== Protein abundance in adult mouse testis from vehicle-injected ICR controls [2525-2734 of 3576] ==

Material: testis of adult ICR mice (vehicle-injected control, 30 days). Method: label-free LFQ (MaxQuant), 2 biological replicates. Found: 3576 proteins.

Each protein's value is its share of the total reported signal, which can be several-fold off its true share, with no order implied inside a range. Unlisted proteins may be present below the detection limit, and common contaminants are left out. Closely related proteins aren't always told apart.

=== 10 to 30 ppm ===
Symbol	Accession
Abcb8	Q9CXJ4
Abhd12	Q99LR1
Abhd5	Q9DBL9
Agfg2	Q80WC7
Ahcyl1	Q80SW1
Ak7	Q9D2H2
Akap8l	Q9R0L7
Aldh16a1	Q571I9
Aldh5a1	Q8BWF0
Amdhd2	Q8JZV7
Amhr2	Q8K592
Ankrd48	D3Z4K0
Ano10	Q8BH79
Arhgef2	Q60875
Arpc5l	Q9D898
Atp6v1d	P57746
Atp6v1e1	P50518
Atxn3	Q9CVD2
Bag2	Q91YN9
Bin2	D3Z6Q9
Bles03	Q8VD62
Bola3	Q8CEI1
C4b	P01029
Ca5b	Q9QZA0
Cab39l	Q9DB16
Carmil1	Q6EDY6
Ccdc28a	G3UX80
Ccdc47	Q9D024
Ccdc89	Q9DA73
Cdh2	P15116
Chkb	O55229
Ciao1	Q99KN2
Clasp2	Q8BRT1
Clpb	Q60649
Cluh	Q5SW19
Cnot10	Q8BH15
Col18a1	P39061
Col22a1	A0A2R8W6Z9
Crem	D3Z0B6
Cryl1	Q99KP3
Cstf2	Q8BIQ5
Cylc2	A0A571BEE2
D030056L22Rik	Q8VCE4
Dab2	P98078
Dctn5	Q9QZB9
Ddx19a	Q61655
Decr2	Q9WV68
Dhtkd1	A2ATU0
Dnaaf2	Q8BPI1
Dpm1	O70152
Dync2i1	Q8C761
Edf1	Q9JMG1
Efcab5	A0JP43
Eif2b5	Q8CHW4
Elac2	Q80Y81
Emc2	Q9CRD2
Exoc8	Q6PGF7
Fam136a	Q9CR98
Fam169a	Q5XG69
Fam170b	E9PXT9
Fam98a	Q3TJZ6
Fdft1	P53798
Flii	Q9JJ28
Fubp3	A2AJ72
Gaa	P70699
Galm	Q8K157
Gapvd1	Q6PAR5
Garin4	B7XG49
Get4	Q9D1H7
Gm21992	F7BGR7
Gopc	Q8BH60
Grb2	Q60631
Gtf2f1	Q3THK3
Hacd2	Q9D3B1
Hacl1	Q9QXE0
Hbs1l	Q69ZS7
Hebp1	Q9R257
Hmgb4	Q6P8W9
Hras	Q61411
Ift25	Q9D6H2
Ift27	Q9D0P8
Igbp1b	Q9QZ29
Ighv14-4	A0A075B5S3
Igkv8-30	A0A140T8M3
Iigp1	Q9QZ85
Inpp1	P49442
Insl3	O09107
Itih2	Q61703
Kcmf1	Q80UY2
Kctd14	A0A0U1RPG8
Kif13b	E9Q4K7
Kpna6	O35345
Lamc1	P02468
Lrrc57	Q9D1G5
Man2b1	O09159
Maoa	Q64133
Mcm5	P49718
Mdn1	J3QMC5
Mecr	Q9DCS3
Mfn1	Q811U4
Morc3	F7BJB9
Mvd	Q99JF5
Nadk2	Q8C5H8
Nceh1	Q8BLF1
Nck1	Q99M51
Ndufb6	Q3UIU2
Necap2	Q9D1J1
Nelfa	Q8BG30
Nfatc2ip	O09130
Nfxl1	E9Q8I7
Ntmt1	Q8R2U4
Nudcd1	Q6PIP5
Nup155	Q99P88
Nup188	Q6ZQH8
Nxt1/Nxt2	Q9QZV9
Ociad1	Q9CRD0
Osbpl8	B9EJ86
Oxsm	Q9D404
Pafah2	Q8VDG7
Paox	Q8C0L6
Pck2	Q8BH04
Pdlim5	Q8CI51
Pecr	Q99MZ7
Pex13	Q9D0K1
Pex19	Q8VCI5
Pfkfb3	A7UAK4
Pi4ka	E9Q3L2
Pithd1	Q8BWR2
Plpp1	Q61469
Plxnb2	B2RXS4
Polr2a	P08775
Polr2b	Q8CFI7
Prpf4	Q9DAW6
Prpf40a	Q9R1C7
Prpf6	Q91YR7
Prps2	Q9CS42
Prss37	Q9DAA4
Ptpmt1	Q66GT5
Ptpn11	P35235
Pxn	Q8VI36
Q9D454	Q9D454
Q9D4A5	Q9D4A5
Rab35	Q6PHN9
Rab3gap2	Q8BMG7
Rab4b	Q91ZR1
Rabgap1l	A6H6A9
Radil	Q69Z89
Rae1	Q8C570
Ranbp17	Q99NF8
Ranbp9	P69566
Rap1gds1	E9Q912
Rasa1	E9PYG6
Rassf2	Q8BMS9
Rdh14	Q9ERI6
Rhog	P84096
Rnaset2b/Rnaset2a	C0HKG6
Rnps1	Q99M28
Rpe	Q8VEE0
Rraga/Rragb	Q80X95
Sec63	Q8VHE0
Septin10	Q8C650
Shmt2	Q9CZN7
Siae	P70665
Slc25a45	Q8CFJ7
Slc47a2	Q3V050
Slc52a3	Q9D6X5
Slc7a1	Q09143
Slirp	Q9D8T7
Sltm	Q8CH25
Smc4	Q8CG47
Smpx	Q9DC77
Smyd5	Q3TYX3
Sod3	O09164
Srsf9	Q9D0B0
Ssr4	Q62186
Stk24	Q99KH8
Stxbp2	Q64324
Taok3	Q8BYC6
Tbc1d5	Q80XQ2
Tcea1	P10711
Tex14	Q7M6U3
Thumpd1	Q99J36
Thyn1	Q91YJ3
Timm8a1	Q9WVA2
Tmem191	Q9JJB1
Tmf1	B9EKI3
Tmx2	Q9D710
Tpd52l1	O54818
Traf3ip1	Q149C2
Trappc12	Q8K2L8
Trappc5	Q9CQA1
Trim25	Q61510
Tsfm	Q9CZR8
Tspan6	O70401
Ttc12	Q8BW49
Tubb2a	Q7TMM9
Uba5	Q8VE47
Ubac2	Q8R1K1
Umps	P13439
Vamp8	O70404
Vnn1	Q9Z0K8
Vps28	Q9D1C8
Vrk3	Q8K3G5
Wdr82	Q8BFQ4
Xrcc4	Q924T3
Xrcc5	P27641
Ylpm1	Q9R0I7
Zc3h15	Q3TIV5
Znf326	O88291
Zranb2	Q9R020